**SF3A3, Splicing factor 3a subunit 3, Sus scrofa**

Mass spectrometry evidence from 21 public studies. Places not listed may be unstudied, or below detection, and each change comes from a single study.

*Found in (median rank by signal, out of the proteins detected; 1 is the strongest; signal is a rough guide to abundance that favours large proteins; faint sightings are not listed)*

endometrium	rank 610 of 5100 (1 study)
pancreatic ductal organoids	rank 870 of 8300 (1 study)
peripheral blood mononuclear cells	rank 590 of 2800 (1 study)
pancreas	rank 1200 of 6500 (2 studies, 870 to 1500)
granulosa cells	rank 960 of 4300 (1 study)
stomach fundus	rank 750 of 2400 (1 study)
airway leukocytes	rank 770 of 2400 (1 study)
IPEC-J2 cells	rank 920 of 2000 (1 study)
stomach pylorus	rank 1200 of 3000 (1 study)
glomerulus	rank 850 of 1400 (1 study)
IPEC-J2 cells (Sus scrofa with Salmonella enterica)	rank 1100 of 2100 (1 study)
lung	rank 1600 of 4600 (1 study)
longissimus dorsi muscle	rank 1700 of 5100 (1 study)
lung	rank 1600 of 4200 (2 studies, 940 to 2200)
lung lower lobe	rank 1400 of 3200 (1 study)
right ventricle	rank 1700 of 5000 (1 study)
right atrium	rank 1800 of 5200 (1 study)
duodenum	rank 1500 of 3500 (1 study)
ileum	rank 1500 of 3300 (1 study)
left atrium	rank 1900 of 5200 (1 study)
lung upper lobe	rank 1400 of 2900 (1 study)
breast	rank 1300 of 2200 (1 study)
left ventricle	rank 2000 of 5000 (1 study)
proximal colon	rank 1800 of 3500 (1 study)
pituitary gland	rank 2400 of 6400 (1 study)
jejunum	rank 1800 of 3500 (1 study)
liver	rank 2400 of 5600 (1 study)
kidney	rank 2000 of 3300 (1 study)
distal colon	rank 2000 of 3200 (1 study)
cecum	rank 2300 of 3500 (1 study)
cerebral cortex	rank 2900 of 4600 (1 study)
anterior pituitary cells	rank 3500 of 6400 (1 study)
caudate nucleus	rank 3200 of 5100 (1 study)

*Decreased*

6 months vs 0 months old, large-body Lijiang pigs — longissimus dorsi muscle of large-body Lijiang pigs — 2.8x (n=3)
6 months vs 0 months old, small-body Lijiang pigs — longissimus dorsi muscle of small-body Lijiang pigs — 2.1x (n=3)